## CCT6A, Chaperonin containing TCP1 subunit 6A, Canis lupus

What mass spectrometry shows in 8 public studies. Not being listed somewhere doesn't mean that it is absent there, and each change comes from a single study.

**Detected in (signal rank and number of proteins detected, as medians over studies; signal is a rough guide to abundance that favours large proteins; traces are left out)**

• SI-6 cells (Canis lupus familiaris with Influenza A virus) — rank 58 of 1300 (1 study)
• MDCK cells (Canis lupus familiaris with Influenza A virus) — rank 59 of 1300 (1 study)
• endothelial colony-forming cells — rank 460 of 7200 (1 study)
• mammary tumor — rank 900 of 2000 (1 study)

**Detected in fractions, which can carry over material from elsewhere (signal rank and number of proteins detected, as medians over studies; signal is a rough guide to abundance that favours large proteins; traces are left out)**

• dog uterine stromal cells, extracellular vesicles — rank 230 of 2200 (1 study)
• MDCK cells, extracellular vesicles — rank 150 of 680 (2 studies, 140 to 170)
• adipose-derived mesenchymal stem cells, culture medium — rank 170 of 770 (1 study)
• jejunum, mucus — rank 580 of 3500 (1 study)
• duodenum, mucus — rank 620 of 3300 (1 study)
• proximal colon, mucus — rank 650 of 3200 (1 study)
• cecum, mucus — rank 620 of 2700 (1 study)
• distal colon, mucus — rank 760 of 3600 (1 study)
• ileum, mucus — rank 770 of 3100 (1 study)